## Proteome of brown adipose tissue mitochondria and associated membranes from mice housed at thermoneutrality (rows 1–194 of 4289)

Mitochondria, together with the membranes that contact them (mitochondria-associated membranes), were isolated from the brown adipose tissue of wild-type mice kept at thermoneutral temperature, where the animals need little extra heat production. Brown fat makes heat by burning fatty acids through the respiratory chain. Its uncoupling protein UCP1 lets protons leak back across the inner membrane, so the energy is released as heat rather than used to make ATP.

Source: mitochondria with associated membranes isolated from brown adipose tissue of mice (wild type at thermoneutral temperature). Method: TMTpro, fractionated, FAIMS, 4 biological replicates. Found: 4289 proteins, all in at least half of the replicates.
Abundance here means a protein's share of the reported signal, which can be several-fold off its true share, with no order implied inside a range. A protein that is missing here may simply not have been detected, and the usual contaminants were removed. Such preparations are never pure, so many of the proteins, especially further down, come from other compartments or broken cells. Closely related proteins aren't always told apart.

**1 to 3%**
Aco2 (Aconitate hydratase, mitochondrial): annotated in: mitochondrion.

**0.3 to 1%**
Acaa2 (3-ketoacyl-CoA thiolase, mitochondrial): annotated in: mitochondrion; Acadl (Isoform of P51174, Long-chain specific acyl-CoA dehydrogenase, mitochondrial); Acadm (Medium-chain specific acyl-CoA dehydrogenase, mitochondrial): annotated in: mitochondrion; Acads (Short-chain specific acyl-CoA dehydrogenase, mitochondrial): annotated in: mitochondrion; Acadvl (Very long-chain specific acyl-CoA dehydrogenase, mitochondrial): annotated in: mitochondrion; Acat1 (Acetyl-CoA acetyltransferase, mitochondrial): annotated in: mitochondrion; Acsl1 (Long-chain-fatty-acid--CoA ligase 1): annotated in: mitochondrion and peroxisome; Ahnak (AHNAK nucleoprotein (desmoyokin)); Aldh6a1 (Methylmalonate-semialdehyde/malonate-semialdehyde dehydrogenase [acylating], mitochondrial): annotated in: mitochondrion; Atp5f1a (ATP synthase F(1) complex subunit alpha, mitochondrial): annotated in: mitochondrion and cell membrane; Cs (Citrate synthase, mitochondrial): annotated in: mitochondrion; Etfa (Electron transfer flavoprotein subunit alpha, mitochondrial): annotated in: mitochondrion; Etfb (Electron transfer flavoprotein subunit beta): annotated in: mitochondrion; Etfdh (Electron transfer flavoprotein-ubiquinone oxidoreductase, mitochondrial): annotated in: mitochondrion; Fh (Fumarate hydratase, mitochondrial): annotated in: mitochondrion and cytoplasm; Gpd2 (Glycerol-3-phosphate dehydrogenase, mitochondrial): annotated in: mitochondrion; Hadh (Hydroxyacyl-coenzyme A dehydrogenase, mitochondrial): annotated in: mitochondrion and nucleus; Hadha (Trifunctional enzyme subunit alpha, mitochondrial): annotated in: mitochondrion; Hadhb (Trifunctional enzyme subunit beta, mitochondrial): annotated in: mitochondrion and endoplasmic reticulum.
Hspa9 (Stress-70 protein, mitochondrial): annotated in: mitochondrion and nucleus; Hspd1 (60 kDa heat shock protein, mitochondrial): annotated in: mitochondrion; Idh2 (Isocitrate dehydrogenase [NADP], mitochondrial): annotated in: mitochondrion; Idh3a (Isocitrate dehydrogenase [NAD] subunit alpha, mitochondrial): annotated in: mitochondrion; Immt (MICOS complex subunit Mic60): annotated in: mitochondrion; Lrpprc (Leucine-rich PPR motif-containing protein, mitochondrial): annotated in: mitochondrion and nucleus; Mdh2 (Malate dehydrogenase, mitochondrial): annotated in: mitochondrion; Ndufs1 (NADH-ubiquinone oxidoreductase 75 kDa subunit, mitochondrial): annotated in: mitochondrion; Ogdh (2-oxoglutarate dehydrogenase complex component E1): annotated in: mitochondrion and nucleus; Pc (Pyruvate carboxylase, mitochondrial): annotated in: mitochondrion; Pcca (Propionyl-CoA carboxylase alpha chain, mitochondrial): annotated in: mitochondrion; Pdha1 (Pyruvate dehydrogenase E1 component subunit alpha, somatic form, mitochondrial): annotated in: mitochondrion; Pdhb (Pyruvate dehydrogenase E1 component subunit beta, mitochondrial): annotated in: mitochondrion; Sdha (Succinate dehydrogenase [ubiquinone] flavoprotein subunit, mitochondrial): annotated in: mitochondrion; Slc25a5 (ADP/ATP translocase 2): annotated in: mitochondrion and membrane; Sptan1 (Spectrin alpha chain, non-erythrocytic 1): annotated in: cytoplasm and cytoskeleton; Sptbn1 (Spectrin beta chain, non-erythrocytic 1): annotated in: cytoplasm and cytoskeleton; Sucla2 (Succinate--CoA ligase [ADP-forming] subunit beta, mitochondrial): annotated in: mitochondrion; Ucp1 (Mitochondrial brown fat uncoupling protein 1): annotated in: mitochondrion.
Uqcrc1 (Cytochrome b-c1 complex subunit 1, mitochondrial): annotated in: mitochondrion; Uqcrc2 (Cytochrome b-c1 complex subunit 2, mitochondrial): annotated in: mitochondrion; Vim (Vimentin): annotated in: cytoplasm and cytoskeleton; Vwa8 (von Willebrand factor A domain-containing protein 8): annotated in: mitochondrion.

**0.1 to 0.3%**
Acad10 (Acyl-CoA dehydrogenase family member 10); Acad9 (Complex I assembly factor ACAD9, mitochondrial): annotated in: mitochondrion; Acly (ATP-citrate synthase): annotated in: cytoplasm and cytosol; Actn4 (Alpha-actinin-4): annotated in: nucleus and cytoplasm; Adhfe1 (Hydroxyacid-oxoacid transhydrogenase, mitochondrial): annotated in: mitochondrion; Afg3l2 (Mitochondrial inner membrane m-AAA protease component AFG3L2): annotated in: mitochondrion; Aifm1 (Apoptosis-inducing factor 1, mitochondrial): annotated in: mitochondrion and cytoplasm; Ak2 (Adenylate kinase 2, mitochondrial): annotated in: mitochondrion; Ak3 (GTP:AMP phosphotransferase AK3, mitochondrial): annotated in: mitochondrion; Alb (Albumin): annotated in: secreted; Aldh2 (Aldehyde dehydrogenase, mitochondrial): annotated in: mitochondrion; Aldh4a1 (Delta-1-pyrroline-5-carboxylate dehydrogenase, mitochondrial): annotated in: mitochondrion; Aldoa (Isoform of P05064, Fructose-bisphosphate aldolase); Ank1 (Ankyrin-1): annotated in: cytoplasm and cytoskeleton; Anxa5 (Annexin A5).
Anxa6 (Isoform of P14824, Annexin); Atad3a (ATPase family AAA domain-containing protein 3A): annotated in: mitochondrion; Atp2a1 (Sarcoplasmic/endoplasmic reticulum calcium ATPase 1): annotated in: endoplasmic reticulum and sarcoplasmic reticulum membrane; Atp2a2 (Sarcoplasmic/endoplasmic reticulum calcium ATPase 2): annotated in: endoplasmic reticulum and sarcoplasmic reticulum membrane; Atp5f1b (ATP synthase F(1) complex catalytic subunit beta, mitochondrial): annotated in: mitochondrion; Auh (Methylglutaconyl-CoA hydratase, mitochondrial): annotated in: mitochondrion; Bckdha (Isoform of P50136, 2-oxoisovalerate dehydrogenase subunit alpha); Calr (Calreticulin): annotated in: endoplasmic reticulum and cytoplasm; Canx (Calnexin): annotated in: endoplasmic reticulum and mitochondrion; Cat (Catalase): annotated in: peroxisome; Cd36 (Platelet glycoprotein 4): annotated in: cell membrane and apical cell membrane; Ces1d (Carboxylesterase 1D): annotated in: endoplasmic reticulum and cytoplasm; Chchd3 (MICOS complex subunit Mic19): annotated in: mitochondrion and cytoplasm; Cisd3 (CDGSH iron-sulfur domain-containing protein 3, mitochondrial): annotated in: mitochondrion; Cltc (Clathrin heavy chain 1): annotated in: cytoplasmic vesicle membrane and membrane.
Clybl (Citramalyl-CoA lyase, mitochondrial): annotated in: mitochondrion; Coq8a (Atypical kinase COQ8A, mitochondrial): annotated in: mitochondrion; Cox4i1 (Cytochrome c oxidase subunit 4 isoform 1, mitochondrial): annotated in: mitochondrion; Cox5a (Cytochrome c oxidase subunit 5A, mitochondrial): annotated in: mitochondrion; Cox6b1 (Cytochrome c oxidase subunit 6B1): annotated in: mitochondrion; Cox6c (Cytochrome c oxidase subunit 6C): annotated in: mitochondrion; Cpt1b (Carnitine O-palmitoyltransferase 1, muscle isoform): annotated in: mitochondrion; Cpt2 (Carnitine O-palmitoyltransferase 2, mitochondrial): annotated in: mitochondrion; Crat (Carnitine O-acetyltransferase): annotated in: endoplasmic reticulum and peroxisome; Cyc1 (Cytochrome c1, heme protein, mitochondrial): annotated in: mitochondrion; Cycs (Cytochrome c, somatic): annotated in: mitochondrion; Dbt (Lipoamide acyltransferase component of branched-chain alpha-keto acid dehydrogenase complex, mitochondrial): annotated in: mitochondrion; Decr1 (2,4-dienoyl-CoA reductase [(3E)-enoyl-CoA-producing], mitochondrial): annotated in: mitochondrion; Dlat (Dihydrolipoyllysine-residue acetyltransferase component of pyruvate dehydrogenase complex, mitochondrial): annotated in: mitochondrion; Dld (Dihydrolipoyl dehydrogenase, mitochondrial): annotated in: mitochondrion and nucleus.
Dlst (Dihydrolipoyllysine-residue succinyltransferase component of 2-oxoglutarate dehydrogenase complex, mitochondrial): annotated in: mitochondrion and nucleus; Dync1h1 (Cytoplasmic dynein 1 heavy chain 1): annotated in: cytoplasm and cytoskeleton; Ech1 (Delta(3,5)-Delta(2,4)-dienoyl-CoA isomerase, mitochondrial): annotated in: mitochondrion and peroxisome; Echs1 (Enoyl-CoA hydratase, mitochondrial): annotated in: mitochondrion; Eci1 (Enoyl-CoA delta isomerase 1, mitochondrial): annotated in: mitochondrion; Eci2 (Enoyl-CoA delta isomerase 2): annotated in: mitochondrion and peroxisome; Eef1a1 (Elongation factor 1-alpha 1): annotated in: cytoplasm and nucleus; Eef2 (Elongation factor 2): annotated in: cytoplasm and nucleus; Fabp4 (Fatty acid-binding protein, adipocyte): annotated in: cytoplasm and nucleus; Fasn (Fatty acid synthase): annotated in: cytoplasm and melanosome; Flna (Filamin-A): annotated in: cytoplasm and cell cortex; Gatd3 (Glutamine amidotransferase-like class 1 domain-containing protein 3, mitochondrial): annotated in: mitochondrion; Glud1 (Glutamate dehydrogenase 1, mitochondrial): annotated in: mitochondrion and endoplasmic reticulum; Got2 (Aspartate aminotransferase, mitochondrial): annotated in: mitochondrion and cell membrane; H2bc1 (Histone H2B type 1-A): annotated in: nucleus and chromosome.
H4c1 (Histone H4): annotated in: nucleus and chromosome; Hba (Hemoglobin subunit alpha); Hbb-bs (Beta-globin); Hibch (3-hydroxyisobutyryl-CoA hydrolase, mitochondrial): annotated in: mitochondrion; Hk1 (Hexokinase-1): annotated in: mitochondrion and cytoplasm; Hk2 (Hexokinase-2): annotated in: mitochondrion and cytoplasm; Hsd17b4 (Peroxisomal multifunctional enzyme type 2): annotated in: peroxisome; Hsdl2 (Hydroxysteroid dehydrogenase-like protein 2): annotated in: peroxisome and mitochondrion; Hsp90aa1 (Heat shock protein HSP 90-alpha): annotated in: nucleus and cytoplasm; Hsp90b1 (Endoplasmin): annotated in: endoplasmic reticulum and sarcoplasmic reticulum lumen; Hspa5 (Endoplasmic reticulum chaperone BiP): annotated in: endoplasmic reticulum and melanosome; Hspa8 (Heat shock cognate 71 kDa protein): annotated in: cytoplasm and melanosome; Hspe1 (10 kDa heat shock protein, mitochondrial): annotated in: mitochondrion; Hspg2 (Isoform of Q05793, Basement membrane-specific heparan sulfate proteoglycan core protein); Iars2 (Isoleucine--tRNA ligase, mitochondrial): annotated in: mitochondrion.
Idh3b (Isocitrate dehydrogenase); Idh3g (Isocitrate dehydrogenase [NAD] subunit gamma 1, mitochondrial): annotated in: mitochondrion; Ivd (Isovaleryl-CoA dehydrogenase, mitochondrial): annotated in: mitochondrion; Lap3 (Cytosol aminopeptidase): annotated in: cytoplasm; Letm1 (Mitochondrial proton/calcium exchanger protein): annotated in: mitochondrion; Lmna (Prelamin-A/C): annotated in: nucleus and nucleoplasm; Lonp1 (Lon protease homolog, mitochondrial): annotated in: mitochondrion; Mccc1 (Methylcrotonoyl-CoA carboxylase subunit alpha, mitochondrial): annotated in: mitochondrion; Mccc2 (Methylcrotonoyl-CoA carboxylase beta chain, mitochondrial): annotated in: mitochondrion; Mecr (Enoyl-[acyl-carrier-protein] reductase, mitochondrial): annotated in: mitochondrion; Mmut (Methylmalonyl-CoA mutase, mitochondrial): annotated in: mitochondrion and cytoplasm; Msn (Moesin): annotated in: cell membrane and cytoplasm; Mtco2 (Cytochrome c oxidase subunit 2): annotated in: mitochondrion; Myh9 (Myosin-9): annotated in: cytoplasm and cytoskeleton; Myl11 (Myosin regulatory light chain 11).
Myo1c (Unconventional myosin-Ic): annotated in: cytoplasm and nucleus; Ndufa10 (NADH dehydrogenase [ubiquinone] 1 alpha subcomplex subunit 10, mitochondrial): annotated in: mitochondrion; Ndufa4 (Cytochrome c oxidase subunit NDUFA4): annotated in: mitochondrion; Ndufa9 (NADH dehydrogenase [ubiquinone] 1 alpha subcomplex subunit 9, mitochondrial): annotated in: mitochondrion; Ndufb6 (NADH dehydrogenase [ubiquinone] 1 beta subcomplex subunit 6): annotated in: mitochondrion; Ndufs2 (NADH dehydrogenase [ubiquinone] iron-sulfur protein 2, mitochondrial): annotated in: mitochondrion; Ndufs8 (NADH dehydrogenase [ubiquinone] iron-sulfur protein 8, mitochondrial): annotated in: mitochondrion; Ndufv1 (NADH dehydrogenase [ubiquinone] flavoprotein 1, mitochondrial): annotated in: mitochondrion; Ndufv3 (Isoform of Q8BK30, Complex I-9kD); Opa1 (Dynamin-like GTPase OPA1, mitochondrial): annotated in: mitochondrion; Oxct1 (Succinyl-CoA:3-ketoacid coenzyme A transferase 1, mitochondrial): annotated in: mitochondrion; P4hb (Protein disulfide-isomerase): annotated in: endoplasmic reticulum and melanosome; Pccb (Propionyl-CoA carboxylase beta chain, mitochondrial): annotated in: mitochondrion; Pdhx (Pyruvate dehydrogenase protein X component, mitochondrial): annotated in: mitochondrion; Pdia3 (Protein disulfide-isomerase A3): annotated in: endoplasmic reticulum and melanosome.
Pdia4 (Protein disulfide-isomerase A4): annotated in: endoplasmic reticulum and melanosome; Phb1 (Prohibitin 1): annotated in: mitochondrion and nucleus; Phb2 (Prohibitin-2): annotated in: mitochondrion and cytoplasm; Pkm (Pyruvate kinase PKM): annotated in: cytoplasm and nucleus; Plec (Plectin): annotated in: cytoplasm and cytoskeleton; Plin1 (Perilipin-1): annotated in: endoplasmic reticulum and lipid droplet; Rrbp1 (Ribosome-binding protein 1): annotated in: endoplasmic reticulum; Samm50 (Sorting and assembly machinery component 50 homolog): annotated in: mitochondrion and cytoplasm; Sdhb (Succinate dehydrogenase [ubiquinone] iron-sulfur subunit, mitochondrial): annotated in: mitochondrion; Slc25a1 (Tricarboxylate transport protein, mitochondrial): annotated in: mitochondrion; Slc25a11 (Mitochondrial 2-oxoglutarate/malate carrier protein): annotated in: mitochondrion; Slc25a20 (Mitochondrial carnitine/acylcarnitine carrier protein): annotated in: mitochondrion; Slc25a3 (Solute carrier family 25 member 3): annotated in: mitochondrion; Slc25a4 (ADP/ATP translocase 1): annotated in: mitochondrion and membrane; Slc4a1 (Band 3 anion transport protein): annotated in: cell membrane and basolateral cell membrane.
Sod2 (Superoxide dismutase [Mn], mitochondrial): annotated in: mitochondrion; Spta1 (Spectrin alpha chain, erythrocytic 1): annotated in: cytoplasm and cytoskeleton; Sptb (Spectrin beta chain, erythrocytic): annotated in: cytoplasm and cytoskeleton; Suclg1 (Succinate--CoA ligase [ADP/GDP-forming] subunit alpha, mitochondrial): annotated in: mitochondrion; Suclg2 (Succinate--CoA ligase [GDP-forming] subunit beta, mitochondrial): annotated in: mitochondrion; Timm44 (Mitochondrial import inner membrane translocase subunit TIM44): annotated in: mitochondrion; Tkt (Transketolase); Tln1 (Talin-1): annotated in: cell projection and ruffle membrane; Tomm70 (Mitochondrial import receptor subunit TOM70): annotated in: mitochondrion; Tpm2 (Tropomyosin beta chain): annotated in: cytoplasm and cytoskeleton; Tpm3 (Tropomyosin alpha-3 chain): annotated in: cytoplasm and cytoskeleton; Trap1 (Heat shock protein 75 kDa, mitochondrial): annotated in: mitochondrion; Tuba1b (Tubulin alpha-1B chain): annotated in: cytoplasm and cytoskeleton; Tufm (Elongation factor Tu, mitochondrial): annotated in: mitochondrion; Uqcrb (Cytochrome b-c1 complex subunit 7): annotated in: mitochondrion.
Uqcrfs1 (Cytochrome b-c1 complex subunit Rieske, mitochondrial): annotated in: mitochondrion; Utrn (Utrophin); Vcl (Vinculin): annotated in: cell membrane and cell junction; Vcp (Transitional endoplasmic reticulum ATPase): annotated in: cytoplasm and cytosol; Vdac1 (Non-selective voltage-gated ion channel VDAC1): annotated in: mitochondrion and cell membrane; Vdac2 (Non-selective voltage-gated ion channel VDAC2): annotated in: mitochondrion and membrane; Vdac3 (Non-selective voltage-gated ion channel VDAC3): annotated in: mitochondrion and membrane.

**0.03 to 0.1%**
Acss1 (Acetyl-coenzyme A synthetase 2-like, mitochondrial): annotated in: mitochondrion; Epb41l2 (Band 4.1-like protein 2): annotated in: cytoplasm and cytoskeleton; Flnc (Filamin-C): annotated in: cytoplasm and membrane; Gfm1 (Elongation factor G, mitochondrial): annotated in: mitochondrion; Ndufs3 (NADH dehydrogenase [ubiquinone] iron-sulfur protein 3, mitochondrial): annotated in: mitochondrion; Pitrm1 (Presequence protease, mitochondrial): annotated in: mitochondrion; Plin4 (Isoform of O88492, Perilipin-4); Prdx3 (Thioredoxin-dependent peroxide reductase, mitochondrial): annotated in: mitochondrion and cytoplasm; Rpl3 (Large ribosomal subunit protein uL3): annotated in: nucleus and nucleolus.

Enzymes of fatty acid beta-oxidation (the trifunctional enzyme subunits, Acadvl, Acadl, Acaa2) and of the TCA cycle (Aco2, Ogdh, Mdh2, Cs) lead the list. Gpd2, pyruvate carboxylase and UCP1 also rank near the top, in line with brown fat mitochondria. Cytoskeletal proteins such as spectrins, vimentin, plectin and Ahnak are also prominent, reflecting a crude preparation that keeps attached membranes. Skeletal-muscle proteins such as titin and muscle myosins rank higher still, pointing to carry-over of adjacent muscle tissue. Values are each protein's share of the total signal, not absolute amounts.